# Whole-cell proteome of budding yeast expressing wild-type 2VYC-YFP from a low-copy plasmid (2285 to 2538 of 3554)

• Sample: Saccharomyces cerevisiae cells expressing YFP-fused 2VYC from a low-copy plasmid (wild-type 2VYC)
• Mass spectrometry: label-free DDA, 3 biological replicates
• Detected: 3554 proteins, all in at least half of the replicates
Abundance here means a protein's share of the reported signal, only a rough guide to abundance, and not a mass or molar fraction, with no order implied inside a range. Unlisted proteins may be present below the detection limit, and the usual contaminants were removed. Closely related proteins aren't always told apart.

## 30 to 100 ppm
• Assembly-complementing factor 4 (ACF4) [P47129]
• General amino acid permease AGP1 (AGP1) [P25376]
• Protein AIM7 (AIM7) [Q12156]
• Dol-P-Man:Man(7)GlcNAc(2)-PP-Dol alpha-1,6-mannosyltransferase (ALG12) [P53730]
• Magnesium transporter ALR1 (ALR1) [Q08269]
• Uncharacterized protein ANR2 (ANR2) [P36090]
• Peroxisomal adenine nucleotide transporter 1 (ANT1) [Q06497]
• ADP-ribosylation factor 3 (ARF3) [P40994]
• Actin-like protein ARP6 (ARP6) [Q12509]
• Autophagy-related protein 19 (ATG19) [P35193]
• Autophagy-related protein 33 (ATG33) [Q06485]
• ATP synthase subunit g, mitochondrial (ATP20) [Q12233]
• Vacuolar amino acid transporter 1 (AVT1) [P47082]
• Geranylgeranyl transferase type-2 subunit beta (BET2) [P20133]
• Nuclear fusion protein BIK1 (BIK1) [P11709]
• Condensin complex subunit 2 (BRN1) [P38170]
• Bud site selection protein 14 (BUD14) [P27637]
• Putative pyridoxal kinase BUD16 (BUD16) [P39988]
• Protein BUR2 (BUR2) [Q05949]
• Protein CAF130 (CAF130) [P53280]
• CCR4-associated factor 4 (CAF4) [P36130]
• Serine/threonine-protein kinase CAK1 (CAK1) [P43568]
• Cell division control protein 1 (CDC1) [P40986]
• Translation initiation factor eIF2 assembly protein (CDC123) [Q05791]
• Cell division control protein 25 (CDC25) [P04821]
• Thymidylate kinase (CDC8) [P00572]
• Phosphatidate cytidylyltransferase (CDS1) [P38221]
• Chitin synthase 3 (CHS3) [P29465]
• Serine/threonine-protein kinase CLA4 (CLA4) [P48562]
• Conserved oligomeric Golgi complex subunit 5 (COG5) [P53951]
• MIOREX complex component 2 (COQ11) [Q05892]
• Cytochrome c oxidase subunit 4, mitochondrial (COX4) [P04037]
• Cytochrome c oxidase subunit 9, mitochondrial (COX9) [P07255]
• Cop9 signalosome complex subunit 12 (CSN12) [P47130]
• ATF/CREB activator 2 (CST6) [P40535]
• Cytokinesis protein 3 (CYK3) [Q07533]
• Cytochrome c1, heme protein, mitochondrial (CYT1) [P07143]
• tRNA pseudouridine(38/39) synthase (DEG1) [P31115]
• Mitochondrial dicarboxylate transporter (DIC1) [Q06143]
• Phospholipid-transporting ATPase DNF2 (DNF2) [Q12675]
• DNA damage response protein kinase DUN1 (DUN1) [P39009]
• Glutathione hydrolase proenzyme (ECM38) [Q05902]
• Protein EGO2 (EGO2) [Q3E830]
• Elongator complex protein 6 (ELP6) [Q04868]
• C-4 methylsterol oxidase ERG25 (ERG25) [P53045]
• Ergosterol biosynthesis protein 29 (ERG29) [P40207]
• Delta(7)-sterol 5(6)-desaturase ERG3 (ERG3) [P32353]
• Mitochondrial FAD-linked sulfhydryl oxidase ERV1 (ERV1) [P27882]
• FAD-linked sulfhydryl oxidase ERV2 (ERV2) [Q12284]
• Pre-rRNA-processing protein ESF2 (ESF2) [P53743]
• Exocyst complex component EXO70 (EXO70) [P19658]
• Flavin adenine dinucleotide synthase (FAD1) [P38913]
• rRNA-processing protein FCF1 (FCF1) [Q05498]
• Iron transport multicopper oxidase FET3 (FET3) [P38993]
• Iron transport multicopper oxidase FET5 (FET5) [P43561]
• Fork head protein homolog 2 (FKH2) [P41813]
• Protein adenylyltransferase SelO, mitochondrial (FMP40) [Q08968]
• Putative redox protein FMP46, mitochondrial (FMP46) [P36141]
• Polyamine oxidase FMS1 (FMS1) [P50264]
• Calcium-binding protein NCS-1 (FRQ1) [Q06389]
• Plasma membrane iron permease (FTR1) [P40088]
• rRNA-processing protein FYV7 (FYV7) [Q12247]
• Probable 1,3-beta-glucanosyltransferase GAS3 (GAS3) [Q03655]
• Glycolytic genes transcriptional activator GCR2 (GCR2) [Q01722]
• Glycerophosphocholine phosphodiesterase GDE1 (GDE1) [Q02979]
• GID complex subunit 8 (GID8) [P40208]
• mRNA export factor GLE2 (GLE2) [P40066]
• Phosphoglycerate mutase 3 (GPM3) [Q12326]
• Glycine--tRNA ligase 2 (GRS2) [Q06817]
• GTP-binding protein GTR2 (GTR2) [P53290]
• Histone deacetylase HDA1 (HDA1) [P53973]
• HDA1 complex subunit 2 (HDA2) [Q06629]
• HDA1 complex subunit 3 (HDA3) [Q06623]
• Heat shock transcription factor (HSF1) [P10961]
• U2 snRNP component HSH155 (HSH155) [P49955]
• Protein arginine N-methyltransferase HSL7 (HSL7) [P38274]
• Cell wall mannoprotein HSP150 (HSP150) [P32478]
• E3 ubiquitin-protein ligase HUL5 (HUL5) [P53119]
• Ino eighty subunit 1 (IES1) [P43579]
• Ino eighty subunit 5 (IES5) [P40060]
• Large ribosomal subunit protein bL19m (IMG1) [P25626]
• ISWI one complex protein 2 (IOC2) [Q12072]
• Inhibitory regulator protein IRA1 (IRA1) [P18963]
• Inhibitory regulator protein IRA2 (IRA2) [P19158]
• Increased recombination centers protein 21 (IRC21) [Q04772]
• Inositol phosphosphingolipids phospholipase C (ISC1) [P40015]
• Intrastrand cross-link recognition protein (IXR1) [P33417]
• Serine/threonine-protein kinase KIN3 (KIN3) [P22209]
• Target of rapamycin complex 1 subunit KOG1 (KOG1) [P38873]
• Cell wall synthesis protein KRE9 (KRE9) [P39005]
• Membrane-anchored lipid-binding protein LAM6 (LAM6) [Q08001]
• Proline-rich protein LAS17 (LAS17) [Q12446]
• Protein LDB19 (LDB19) [Q12502]
• Phospholipid-transporting ATPase accessory subunit LEM3 (LEM3) [P42838]
• LSM1-LSM7 complex subunit LSM1 (LSM1) [P47017]
• Protein LSO2 (LSO2) [Q3E772]
• GTPase-activating protein GYP2 (MDR1) [P53258]
• Mediator of RNA polymerase II transcription subunit 8 (MED8) [P38304]
• Sulfate adenylyltransferase (MET3) [P08536]
• Large ribosomal subunit protein mL67 (MHR1) [Q06630]
• Mitochondrial intermembrane space cysteine motif-containing protein MIX23 (MIX23) [P38162]
• Protein MLF3 (MLF3) [P32047]
• DNA mismatch repair protein MLH1 (MLH1) [P38920]
• Putative endoplasmic reticulum mannosidase MNL2 (MNL2) [Q12205]
• tRNA dimethylallyltransferase (MOD5) [P07884]
• Protein MPE1 (MPE1) [P35728]
• Monopolar spindle protein 2 (MPS2) [P53159]
• Mediator of replication checkpoint protein 1 (MRC1) [P25588]
• Small ribosomal subunit protein bS21m (MRP21) [P38175]
• Large ribosomal subunit protein uL16m (MRPL16) [P38064]
• Large ribosomal subunit protein uL13m (MRPL23) [Q12487]
• Large ribosomal subunit protein uL30m (MRPL33) [P20084]
• Large ribosomal subunit protein uL14m (MRPL38) [P35996]
• Large ribosomal subunit protein bL21m (MRPL49) [P40858]
• Large ribosomal subunit protein uL6m (MRPL6) [P32904]
• Protein MSO1 (MSO1) [P53604]
• Arginine--tRNA ligase, mitochondrial (MSR1) [P38714]
• Exosome complex component MTR3 (MTR3) [P48240]
• Kinetochore-associated protein MTW1 (MTW1) [P39731]
• Peptide methionine sulfoxide reductase 2 (MXR2) [P25566]
• Nuclear polyadenylated RNA-binding protein NAB2 (NAB2) [P32505]
• N-terminal acetyltransferase B complex catalytic subunit NAT3 (NAT3) [Q06504]
• Cytosolic Fe-S cluster assembly factor NBP35 (NBP35) [P52920]
• SAGA complex subunit NGG1 (NGG1) [P32494]
• Negative growth regulatory protein NGR1 (NGR1) [P32831]
• Non-histone protein 10 (NHP10) [Q03435]
• 60S ribosome subunit biogenesis protein NOP8 (NOP8) [Q08287]
• Nitrogen permease reactivator protein (NPR1) [P22211]
• Putative RNA-binding protein involved in heterochromatin assembly (NRP1) [P32770]
• Nucleoporin NUP1 (NUP1) [P20676]
• Mitochondrial 2-oxodicarboxylate carrier 1 (ODC1) [Q03028]
• Mitochondrial outer membrane protein OM14 (OM14) [P38325]
• Origin recognition complex subunit 1 (ORC1) [P54784]
• Ubiquitin thioesterase OTU1 (OTU1) [P43558]
• Protein PDC2 (PDC2) [P32896]
• Pyruvate decarboxylase isozyme 2 (PDC5) [P16467]
• Syntaxin PEP12 (PEP12) [P32854]
• Carboxypeptidase Y-deficient protein 8 (PEP8) [P40335]
• Regulatory protein PHO2 (PHO2) [P07269]
• Phosphate system positive regulatory protein PHO4 (PHO4) [P07270]
• Repressible acid phosphatase (PHO5) [P00635]
• Dolichyl-phosphate-mannose--protein mannosyltransferase 4 (PMT4) [P46971]
• Nucleoporin POM34 (POM34) [Q12445]
• tRNA wybutosine-synthesizing protein 4 (PPM2) [Q08282]
• Protein PSP1 (PSP1) [P50896]
• Protein phosphatase 2C homolog 1 (PTC1) [P35182]
• Protein PXR1 (PXR1) [P53335]
• DNA repair protein RAD2 (RAD2) [P07276]
• Protein farnesyltransferase subunit beta (RAM1) [P22007]
• Respiratory supercomplex factor 1, mitochondrial (RCF1) [Q03713]
• Protein RER1 (RER1) [P25560]
• Regulator of the glycerol channel 1 (RGC1) [Q06108]
• GTP-binding protein RHO2 (RHO2) [P06781]
• Telomere length regulator protein RIF1 (RIF1) [P29539]
• Ribosome biogenesis protein RLP24 (RLP24) [Q07915]
• DNA-directed RNA polymerase III subunit RPC7 (RPC31) [P17890]
• Ubiquitin-ribosomal protein eS31 fusion protein (RPS31) [P05759]
• Serine/threonine-protein phosphatase 2A activator 2 (RRD2) [Q12461]
• Chromatin structure-remodeling complex protein RSC30 (RSC30) [P38781]
• Small ribosomal subunit protein mS42 (RSM26) [P47141]
• Regulator of Ty1 transposition protein 107 (RTT107) [P38850]
• Transcriptional regulatory protein SAP30 (SAP30) [P38429]
• Protein transport protein SBH1 (SBH1) [P52870]
• MAU2 chromatid cohesion factor homolog (SCC4) [P40090]
• Protein SCO1, mitochondrial (SCO1) [P23833]
• Protein SCO2, mitochondrial (SCO2) [P38072]
• Probable family 17 glucosidase SCW10 (SCW10) [Q04951]
• Succinate dehydrogenase assembly factor 2, mitochondrial (SDH5) [Q08230]
• Succinate dehydrogenase assembly factor 4, mitochondrial (SDH8) [P38345]
• SEH-associated protein 4 (SEA4) [P38164]
• Signal peptidase complex catalytic subunit SEC11 (SEC11) [P15367]
• Protein transport protein SEC39 (SEC39) [Q12745]
• tRNA-splicing endonuclease subunit SEN34 (SEN34) [P39707]
• Histone-lysine N-methyltransferase, H3 lysine-36 specific (SET2) [P46995]
• Chromatin structure-remodeling complex subunit SFH1 (SFH1) [Q06168]
• Serine/threonine-protein kinase BUR1 (SGV1) [P23293]
• Inositol diphosphatase SIW14 (SIW14) [P53965]
• Suppressor of lethality of KEX2 GAS1 double null mutant protein 1 (SKG1) [P36169]
• Protein SKG6 (SKG6) [P32900]
• Exosome complex component SKI6 (SKI6) [P46948]
• Serine/threonine-protein kinase SKY1 (SKY1) [Q03656]
• DNA replication complex GINS protein SLD5 (SLD5) [Q03406]
• Protein SLF1 (SLF1) [Q12034]
• Protein SLM4 (SLM4) [P38247]
• Transcription regulatory protein SNF6 (SNF6) [P18888]
• DASH complex subunit SPC19 (SPC19) [Q03954]
• DASH complex subunit SPC34 (SPC34) [P36131]
• Gamma tubulin complex adapter SPC72 (SPC72) [P39723]
• Spindle pole body component SPC98 (SPC98) [P53540]
• Spermine synthase SPE4 (SPE4) [Q12455]
• Pre-mRNA-splicing factor SPP382 (SPP382) [Q06411]
• Protein SQS1 (SQS1) [P53866]
• Mediator of RNA polymerase II transcription subunit 18 (SRB5) [P32585]
• Protein STE12 (STE12) [P13574]
• Protein STE5 (STE5) [P32917]
• F(1)-ATPase inhibitor STF1, mitochondrial (STF1) [P01098]
• ATPase-stabilizing factor 15 kDa protein (STF2) [P16965]
• Suppressor protein STP22 of temperature-sensitive alpha-factor receptor and arginine permease (STP22) [P25604]
• SAGA complex subunit SUS1 (SUS1) [Q6WNK7]
• SWI/SNF chromatin-remodeling complex subunit SWI1 (SWI1) [P09547]
• Transcription initiation factor TFIID subunit 1 (TAF1) [P46677]
• Transcription initiation factor TFIID subunit 11 (TAF11) [Q04226]
• Transcription initiation factor TFIID subunit 2 (TAF2) [P23255]
• Transcription initiation factor TFIID subunit 7 (TAF7) [Q05021]
• General transcription and DNA repair factor IIH subunit TFB2 (TFB2) [Q02939]
• General transcription and DNA repair factor IIH subunit TFB6 (TFB6) [Q08816]
• Transcription factor tau 131 kDa subunit (TFC4) [P33339]
• Transcription factor tau 55 kDa subunit (TFC7) [Q12415]
• Hydroxymethylpyrimidine/phosphomethylpyrimidine kinase THI20 (THI20) [Q08224]
• Mitochondrial import inner membrane translocase subunit TIM17 (TIM17) [P39515]
• Mitochondrial import inner membrane translocase subunit TIM9 (TIM9) [O74700]
• Mitochondrial import receptor subunit TOM5 (TOM5) [P80967]
• cAMP-dependent protein kinase type 1 (TPK1) [P06244]
• cAMP-dependent protein kinase type 2 (TPK2) [P06245]
• tRNA ligase (TRL1) [P09880]
• tRNA (uracil(54)-C(5))-methyltransferase (TRM2) [P33753]
• tRNA (cytidine(32)/guanosine(34)-2'-O)-methyltransferase (TRM7) [P38238]
• tRNA (carboxymethyluridine(34)-5-O)-methyltransferase (TRM9) [P49957]
• N-(5'-phosphoribosyl)anthranilate isomerase (TRP1) [P00912]
• Trafficking protein particle complex subunit 23 (TRS23) [Q03784]
• Trafficking protein particle complex subunit 33 (TRS33) [Q99394]
• Pre-rRNA-processing protein TSR2 (TSR2) [Q06672]
• Ubiquitin-conjugating enzyme E2 6 (UBC6) [P33296]
• Syntaxin UFE1 (UFE1) [P41834]
• Probable secreted beta-glucosidase UTH1 (UTH1) [P36135]
• Vacuolar basic amino acid transporter 4 (VBA4) [Q04602]
• ABC transporter ATP-binding protein/permease VMR1 (VMR1) [P38735]
• Vacuolar ATPase assembly integral membrane protein VPH2 (VPH2) [P32341]
• Vacuolar protein sorting-associated protein 28 (VPS28) [Q02767]
• Vacuolar protein sorting-associated protein 45 (VPS45) [P38932]
• Vacuolar protein sorting-associated protein 54 (VPS54) [Q12071]
• Condensin complex subunit 3 (YCG1) [Q06680]
• Uncharacterized protein YCR102C (YCR102C) [P25608]
• Uncharacterized protein YDR391C (YDR391C) [Q04170]
• Protein YGP1 (YGP1) [P38616]
• Uncharacterized RNA-binding protein YGR250C (YGR250C) [P53316]
• Uncharacterized protein YHR138C (YHR138C) [P38841]
• Uncharacterized protein YKL063C (YKL063C) [P35725]
• Free methionine-R-sulfoxide reductase (YKL069W) [P36088]
• Probable intramembrane protease YKL100C (YKL100C) [P34248]
• Uncharacterized SVF1-like protein YLR225C (YLR225C) [Q05948]
• Putative ATP-dependent RNA helicase YLR419W (YLR419W) [Q06698]
• Asparagine synthetase domain-containing protein YML096W (YML096W) [Q04489]
• Putative alanyl-tRNA editing protein alaX (YNL040W) [P53960]
• Protein YOP1 (YOP1) [Q12402]
• dTTP/UTP pyrophosphatase (YOR111W) [Q99210]
• Uncharacterized protein YOR238W (YOR238W) [Q08634]
• Uncharacterized protein YOR296W (YOR296W) [Q08748]
• Serine/threonine-protein kinase YPK3 (YPK3) [P38070]
• Uncharacterized protein YPR063C (YPR063C) [Q12160]
• Pyridoxamine 5'-phosphate oxidase homolog (YPR172W) [Q06608]
• GTP-binding protein YPT32/YPT11 (YPT32) [P51996]
• UPF0744 protein YSC83 (YSC83) [P32792]
• Ubiquitin carboxyl-terminal hydrolase YUH1 (YUH1) [P35127]